**HEL-S-129m Epididymis secretory sperm binding protein Li 129m in Homo sapiens**

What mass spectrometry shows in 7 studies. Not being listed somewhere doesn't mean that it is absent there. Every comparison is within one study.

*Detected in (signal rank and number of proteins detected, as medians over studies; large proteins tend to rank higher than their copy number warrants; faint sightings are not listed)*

T2 cells | rank 200 of 4700 (1 study)
liver microtissues | rank 180 of 1300 (1 study)
coronary artery smooth muscle cells | rank 350 of 3600 (2 studies)
craniopharyngioma | rank 720 of 5300 (1 study)

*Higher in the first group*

interferon gamma (M1 polarisation) vs M-CSF-only control [surface proteins of human monocyte-derived macrophages differentiated in culture from CD14+ blood monocytes]: 3.2x (n=2)

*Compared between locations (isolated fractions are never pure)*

blood vessels vs alveoli [laser-microdissected formalin-fixed paraffin-embedded lung sections from people with idiopathic pulmonary fibrosis]: 2.1x lower (n=3)